Title: SFXN3 Sideroflexin in Canis lupus

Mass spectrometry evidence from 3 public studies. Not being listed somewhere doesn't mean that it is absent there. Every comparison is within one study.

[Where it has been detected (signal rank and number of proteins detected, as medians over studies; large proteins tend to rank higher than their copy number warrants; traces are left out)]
* mammary tumor | no. 220 of 2000 (1 study)
* endothelial colony-forming cells | no. 950 of 7200 (1 study)

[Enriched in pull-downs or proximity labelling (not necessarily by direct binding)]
* claudin 1 pull-down vs GFP alone, in anti-GFP pull-downs from MDCK-C7 cells expressing tagged human claudins or GFP: 8.7× (n=4)
* claudin 10b pull-down vs GFP alone, in anti-GFP pull-downs from MDCK-C7 cells expressing tagged human claudins or GFP: 14× (n=4)
* claudin 11 pull-down vs GFP alone, in anti-GFP pull-downs from MDCK-C7 cells expressing tagged human claudins or GFP: 2.5× (n=4)
* claudin 12 pull-down vs GFP alone, in anti-GFP pull-downs from MDCK-C7 cells expressing tagged human claudins or GFP: 4.5× (n=4); this study has 9 more such comparisons